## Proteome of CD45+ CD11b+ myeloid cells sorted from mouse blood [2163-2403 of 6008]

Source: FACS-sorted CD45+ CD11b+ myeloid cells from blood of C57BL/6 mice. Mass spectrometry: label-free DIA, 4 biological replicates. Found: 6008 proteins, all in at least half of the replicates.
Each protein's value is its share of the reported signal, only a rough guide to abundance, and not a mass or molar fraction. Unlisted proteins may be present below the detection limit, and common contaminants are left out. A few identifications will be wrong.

Srp72 (Signal recognition particle subunit SRP72): 25 ppm; Gmpr2 (GMP reductase 2): 25 ppm; Ppm1d (Protein phosphatase 1D): 25 ppm; Hmbs (Porphobilinogen deaminase): 25 ppm; Ap3m1 (AP-3 complex subunit mu-1): 25 ppm; Cd48 (CD48 antigen): 25 ppm; Dhx8 (ATP-dependent RNA helicase DHX8): 25 ppm; Lamb1 (Laminin subunit beta-1): 25 ppm; Samd4b (Sterile alpha motif domain containing 4B): 25 ppm; Pkhd1l1 (Fibrocystin-L): 25 ppm; Plekhf2 (Pleckstrin homology domain-containing family F member 2): 25 ppm; Pigt (GPI-anchor transamidase component PIGT): 24 ppm; Rps12 (Small ribosomal subunit protein eS12): 24 ppm; Copg1 (Coatomer subunit gamma-1): 24 ppm; Cisd2 (CDGSH iron-sulfur domain-containing protein 2): 24 ppm; Snx20 (Sorting nexin 20): 24 ppm; Me1 (NADP-dependent malic enzyme): 24 ppm; Osbpl9 (Oxysterol-binding protein-related protein 9): 24 ppm; Plxnc1 (Plexin-C1): 24 ppm; Pcnp (PEST proteolytic signal-containing nuclear protein): 24 ppm; Pus7l (Pseudouridylate synthase PUS7L): 24 ppm; Apeh (Acylamino-acid-releasing enzyme): 24 ppm; Ipo7 (Importin-7): 24 ppm; Hrg (Histidine-rich glycoprotein): 24 ppm; Ccdc6 (Coiled-coil domain-containing protein 6): 24 ppm; Cilp (Cartilage intermediate layer protein 1): 24 ppm.
Scrn3 (Secernin-3): 24 ppm; Ttc5 (Tetratricopeptide repeat protein 5): 24 ppm; Lpcat1 (Lysophosphatidylcholine acyltransferase 1): 24 ppm; Gnaq (Guanine nucleotide-binding protein G(q) subunit alpha): 24 ppm; Ddx19a (ATP-dependent RNA helicase DDX19A): 24 ppm; Acsf2 (Medium-chain acyl-CoA ligase ACSF2, mitochondrial): 24 ppm; Ptma (Prothymosin alpha): 24 ppm; Hspa13 (Heat shock 70 kDa protein 13): 24 ppm; Twf1 (Twinfilin-1): 24 ppm; Sart3 (Spliceosome associated factor 3, U4/U6 recycling protein): 24 ppm; Col14a1 (Collagen alpha-1(XIV) chain): 24 ppm; Dglucy (D-glutamate cyclase, mitochondrial): 24 ppm; Rigi (Antiviral innate immune response receptor RIG-I): 24 ppm; Cul1 (Cullin-1): 24 ppm; Sap18 (18 kDa Sin3-associated polypeptide): 24 ppm; Adar (Double-stranded RNA-specific adenosine deaminase): 24 ppm; Sirt1 (NAD-dependent protein deacetylase sirtuin-1): 24 ppm; Mvp (Major vault protein): 24 ppm; Arhgef7 (Rho guanine nucleotide exchange factor 7): 24 ppm; Madd (MAP kinase-activating death domain protein): 24 ppm; Vps25 (Vacuolar protein-sorting-associated protein 25): 24 ppm; Lnpep (Leucyl-cystinyl aminopeptidase): 24 ppm; Lsm2 (U6 snRNA-associated Sm-like protein LSm2): 24 ppm; Mrpl3 (Large ribosomal subunit protein uL3m): 24 ppm; Asph (Aspartyl/asparaginyl beta-hydroxylase): 24 ppm; Dgkz (Diacylglycerol kinase): 24 ppm.
Prkag1 (5'-AMP-activated protein kinase subunit gamma-1): 24 ppm; Casp7 (Caspase-7): 24 ppm; Nmt1 (Glycylpeptide N-tetradecanoyltransferase 1): 24 ppm; Hip1r (Huntingtin-interacting protein 1-related protein): 24 ppm; Rps6ka5 (Ribosomal protein S6 kinase alpha-5): 24 ppm; Cept1 (Choline/ethanolaminephosphotransferase 1): 24 ppm; Mark2 (Serine/threonine-protein kinase MARK2): 23 ppm; Mob3a (MOB kinase activator 3A): 23 ppm; Sec11c (Signal peptidase complex catalytic subunit SEC11C): 23 ppm; Pmm2 (Phosphomannomutase 2): 23 ppm; Psen1/Psen2 (Presenilin-1): 23 ppm; Cisd1 (CDGSH iron-sulfur domain-containing protein 1): 23 ppm; Faf2 (FAS-associated factor 2): 23 ppm; Neurl3 (E3 ubiquitin-protein ligase NEURL3): 23 ppm; Map2 (Microtubule-associated protein 2): 23 ppm; Tcof1 (Treacle protein): 23 ppm; Tbcb (Tubulin-folding cofactor B): 23 ppm; Unc13d (Protein unc-13 homolog D): 23 ppm; Slc25a20 (Mitochondrial carnitine/acylcarnitine carrier protein): 23 ppm; Snx3 (Sorting nexin-3): 23 ppm; Galk1 (Galactokinase): 23 ppm; Mettl9 (Protein-L-histidine N-pros-methyltransferase): 23 ppm; Crlf3 (Cytokine receptor-like factor 3): 23 ppm; Col6a2 (Collagen alpha-2(VI) chain): 23 ppm; Ranbp9 (Ran-binding protein 9): 23 ppm; Gm29609 (General transcription factor 3C polypeptide 2): 23 ppm.
Rgs10 (Regulator of G-protein signaling 10): 23 ppm; Gatad2a (Transcriptional repressor p66 alpha): 23 ppm; Sel1l (Protein sel-1 homolog 1): 23 ppm; Rgs3 (Regulator of G-protein signaling 3): 23 ppm; Ndufs7 (NADH dehydrogenase [ubiquinone] iron-sulfur protein 7, mitochondrial): 23 ppm; Septin5 (Septin-5): 23 ppm; Tmed7 (Transmembrane emp24 domain-containing protein 7): 23 ppm; Itga2 (Integrin alpha-2): 23 ppm; Ppp2r5d (Serine/threonine-protein phosphatase 2A 56 kDa regulatory subunit): 23 ppm; Cbr1 (Carbonyl reductase [NADPH] 1): 23 ppm; Slc14a1 (Urea transporter 1): 23 ppm; Nudc (Nuclear migration protein nudC): 23 ppm; Gns (N-acetylglucosamine-6-sulfatase): 23 ppm; Ddx23 (Probable ATP-dependent RNA helicase DDX23): 23 ppm; Serpina1d (Alpha-1-antitrypsin 1-4): 23 ppm; Dapk2 (Death-associated protein kinase 2): 23 ppm; Prdx4 (Peroxiredoxin-4): 23 ppm; Arl6ip1 (ADP-ribosylation factor-like protein 6-interacting protein 1): 23 ppm; Cd109 (CD109 antigen): 23 ppm; Itgav (Integrin alpha-V): 23 ppm; Mgat1 (Alpha-1,3-mannosyl-glycoprotein 2-beta-N-acetylglucosaminyltransferase): 23 ppm; Phf2 (Lysine-specific demethylase PHF2): 23 ppm; Egln1 (Egl nine homolog 1): 23 ppm; Rad23b (UV excision repair protein RAD23 homolog B): 23 ppm; Ube4a (Ubiquitin conjugation factor E4): 23 ppm; Nup188 (Nucleoporin NUP188): 23 ppm.
Ppp1r11 (E3 ubiquitin-protein ligase PPP1R11): 23 ppm; Abr (Active breakpoint cluster region-related protein): 23 ppm; Adap1 (ArfGAP with dual PH domains 1): 23 ppm; Plxna1 (Plexin-A1): 23 ppm; Trim12c (Tripartite motif-containing 12C): 23 ppm; Dtx3l (E3 ubiquitin-protein ligase DTX3L): 23 ppm; Ncbp1 (Nuclear cap-binding protein subunit 1): 22 ppm; Epn1 (Epsin-1): 22 ppm; Nup107 (Nuclear pore complex protein Nup107): 22 ppm; Washc4 (WASH complex subunit 4): 22 ppm; Appl1 (DCC-interacting protein 13-alpha): 22 ppm; Inpp5b (Type II inositol 1,4,5-trisphosphate 5-phosphatase): 22 ppm; Rhag (Ammonium transporter Rh type A): 22 ppm; Hdlbp (Vigilin): 22 ppm; Arhgef11 (Rho guanine nucleotide exchange factor 11): 22 ppm; Bzw2 (eIF5-mimic protein 1): 22 ppm; Pira12 (Paired-Ig-like receptor A12): 22 ppm; Dnajb11 (DnaJ homolog subfamily B member 11): 22 ppm; Olfm2 (Noelin-2): 22 ppm; Ces2g (Carboxylic ester hydrolase): 22 ppm; Atp6v1d (V-type proton ATPase subunit D): 22 ppm; Hnmt (Histamine N-methyltransferase): 22 ppm; Pycard (Apoptosis-associated speck-like protein containing a CARD): 22 ppm; Galns (N-acetylgalactosamine-6-sulfatase): 22 ppm; Acss1 (Acetyl-coenzyme A synthetase 2-like, mitochondrial): 22 ppm; Wdr5 (WD repeat-containing protein 5): 22 ppm.
Mmp25 (Matrix metalloproteinase-25): 22 ppm; Fgfr1 (Fibroblast growth factor receptor 1): 22 ppm; Pex11b (Peroxisomal membrane protein 11B): 22 ppm; Ublcp1 (Ubiquitin-like domain-containing CTD phosphatase 1): 22 ppm; Skic8 (Superkiller complex protein 8): 22 ppm; Ctu1 (Cytoplasmic tRNA 2-thiolation protein 1): 22 ppm; Samm50 (Sorting and assembly machinery component 50 homolog): 22 ppm; Fam98b (Protein FAM98B): 22 ppm; Safb (Scaffold attachment factor B1): 22 ppm; Caprin1 (Caprin-1): 22 ppm; Sfxn3 (Sideroflexin-3): 22 ppm; Psma5 (Proteasome subunit alpha type-5): 22 ppm; Znf706 (Zinc finger protein 706): 22 ppm; Plaa (Phospholipase A-2-activating protein): 22 ppm; Inpp1 (Inositol polyphosphate 1-phosphatase): 22 ppm; Galnt1 (Polypeptide N-acetylgalactosaminyltransferase 1): 22 ppm; Ubap2l (Ubiquitin-associated protein 2-like): 22 ppm; Arl1 (ADP-ribosylation factor-like protein 1): 22 ppm; Pdap1 (28 kDa heat- and acid-stable phosphoprotein): 22 ppm; Nell2 (Protein kinase C-binding protein NELL2): 22 ppm; Ppp1cc (Serine/threonine-protein phosphatase): 22 ppm; Aimp2 (Aminoacyl tRNA synthase complex-interacting multifunctional protein 2): 22 ppm; Mcm6 (DNA replication licensing factor MCM6): 22 ppm; Trappc11 (Trafficking protein particle complex subunit 11): 22 ppm; Hectd3 (E3 ubiquitin-protein ligase HECTD3): 22 ppm; Ndufs1 (NADH-ubiquinone oxidoreductase 75 kDa subunit, mitochondrial): 21 ppm.
Clptm1 (Putative lipid scramblase CLPTM1): 21 ppm; Pold1 (DNA polymerase delta catalytic subunit): 21 ppm; Abhd12 (Lysophosphatidylserine lipase ABHD12): 21 ppm; Sema4a (Semaphorin-4A): 21 ppm; Nrdc (Nardilysin): 21 ppm; Cds2 (Phosphatidate cytidylyltransferase 2): 21 ppm; Bin3 (Bridging integrator 3): 21 ppm; Mars1 (Methionine--tRNA ligase, cytoplasmic): 21 ppm; Xpo4 (Exportin-4): 21 ppm; Fpr1 (fMet-Leu-Phe receptor): 21 ppm; Tmem132c (Transmembrane protein 132C): 21 ppm; Far1 (Fatty acyl-CoA reductase 1): 21 ppm; Paxbp1 (PAX3- and PAX7-binding protein 1): 21 ppm; Pycr3 (Pyrroline-5-carboxylate reductase 3): 21 ppm; Nptx1 (Neuronal pentraxin-1): 21 ppm; Dcun1d1 (DCN1-like protein 1): 21 ppm; Rbm26 (RNA-binding protein 26): 21 ppm; Ephx1 (Epoxide hydrolase 1): 21 ppm; Slc2a1 (Solute carrier family 2, facilitated glucose transporter member 1): 21 ppm; Dip2b (Disco-interacting protein 2 homolog B): 21 ppm; Cript (Cysteine-rich PDZ-binding protein): 21 ppm; Dhx58 (ATP-dependent RNA helicase DHX58): 21 ppm; Mocos (Molybdenum cofactor sulfurase): 21 ppm; Emg1 (Ribosomal RNA small subunit methyltransferase NEP1): 21 ppm; Thoc5 (THO complex subunit 5 homolog): 21 ppm; Stap1 (Signal-transducing adaptor protein 1): 21 ppm.
Ilf3 (Interleukin enhancer-binding factor 3): 21 ppm; Hip1 (Huntingtin-interacting protein 1): 21 ppm; Cr1l (Complement component receptor 1-like protein): 21 ppm; Decr1 (2,4-dienoyl-CoA reductase [(3E)-enoyl-CoA-producing], mitochondrial): 21 ppm; Sema4g (Semaphorin-4G): 21 ppm; Wdr82 (WD repeat-containing protein 82): 21 ppm; Pin1 (Peptidyl-prolyl cis-trans isomerase NIMA-interacting 1): 21 ppm; Naa25 (N-alpha-acetyltransferase 25, NatB auxiliary subunit): 21 ppm; Exosc4 (Exosome complex component RRP41): 21 ppm; Cspg4 (Chondroitin sulfate proteoglycan 4): 21 ppm; Srp19 (Signal recognition particle 19 kDa protein): 21 ppm; Gmppa (Mannose-1-phosphate guanylyltransferase regulatory subunit alpha): 21 ppm; Gsdme (Gasdermin-E): 21 ppm; Rela (Transcription factor p65): 21 ppm; Kpna4 (Importin subunit alpha-3): 21 ppm; Cpsf1 (Cleavage and polyadenylation specificity factor subunit 1): 20 ppm; Timp2 (Metalloproteinase inhibitor 2): 20 ppm; Prkcsh (Glucosidase 2 subunit beta): 20 ppm; Ano10 (Anoctamin-10): 20 ppm; Cul3 (Cullin-3): 20 ppm; Fam50a (Protein FAM50A): 20 ppm; Tbl1xr1 (F-box-like/WD repeat-containing protein TBL1XR1): 20 ppm; Czib (CXXC motif containing zinc binding protein): 20 ppm; Mat2b (Methionine adenosyltransferase 2 subunit beta): 20 ppm; Atp11b (Phospholipid-transporting ATPase IF): 20 ppm; E2f4 (Transcription factor E2F4): 20 ppm, detected in 3 of 4.
Akr1b10 (aldose reductase): 20 ppm; Farsa (Phenylalanine--tRNA ligase alpha subunit): 20 ppm; Apoa1 (Apolipoprotein A-I): 20 ppm; Ints1 (Integrator complex subunit 1): 20 ppm; Purb (Transcriptional regulator protein Pur-beta): 20 ppm; Sae1 (SUMO-activating enzyme subunit 1): 20 ppm; Vps45 (Vacuolar protein sorting-associated protein 45): 20 ppm; Thoc1 (THO complex subunit 1): 20 ppm; Smarcc1 (SWI/SNF complex subunit SMARCC1): 20 ppm; Ccar1 (Cell division cycle and apoptosis regulator protein 1): 20 ppm; Degs1 (Sphingolipid delta(4)-desaturase DES1): 20 ppm; Tlr2 (Toll-like receptor 2): 20 ppm; Atad2b (ATPase family, AAA domain containing 2B): 20 ppm; Utrn (Utrophin): 20 ppm; Cpt2 (Carnitine O-palmitoyltransferase 2, mitochondrial): 20 ppm; Thop1 (Thimet oligopeptidase): 20 ppm; Pelp1 (Proline-, glutamic acid- and leucine-rich protein 1): 20 ppm; Snf8 (Vacuolar-sorting protein SNF8): 20 ppm; Tram1 (Translocating chain-associated membrane protein 1): 20 ppm; Apip (Methylthioribulose-1-phosphate dehydratase): 20 ppm; Inpp4a (Inositol polyphosphate-4-phosphatase type I A): 20 ppm; Vps26a (Vacuolar protein sorting-associated protein 26A): 20 ppm; Gtf2i (General transcription factor II-I): 20 ppm; Vps11 (Vacuolar protein sorting-associated protein 11 homolog): 20 ppm; Chmp5 (Charged multivesicular body protein 5): 20 ppm; Mta3 (Metastasis-associated protein MTA3): 20 ppm.
Gmppb (Mannose-1-phosphate guanylyltransferase catalytic subunit beta): 20 ppm; Dhrs4 (Dehydrogenase/reductase SDR family member 4): 20 ppm; Ndufa9 (NADH dehydrogenase [ubiquinone] 1 alpha subcomplex subunit 9, mitochondrial): 20 ppm; Pigs (GPI-anchor transamidase component PIGS): 20 ppm; Trip12 (E3 ubiquitin-protein ligase TRIP12): 20 ppm; Sdcbp (Syntenin-1): 20 ppm; Kif13b (Kinesin family member 13B): 19 ppm.